26S proteasome regulatory subunit T4 (MGAL_10B060207), Mytilus galloprovincialis

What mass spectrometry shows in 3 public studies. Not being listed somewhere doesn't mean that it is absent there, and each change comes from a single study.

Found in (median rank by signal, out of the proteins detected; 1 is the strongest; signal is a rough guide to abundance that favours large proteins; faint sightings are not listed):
- oocytes	rank 220 of 2700 (1 study)
- gill	rank 410 of 3600 (1 study)
- hemocytes	rank 590 of 1100 (1 study)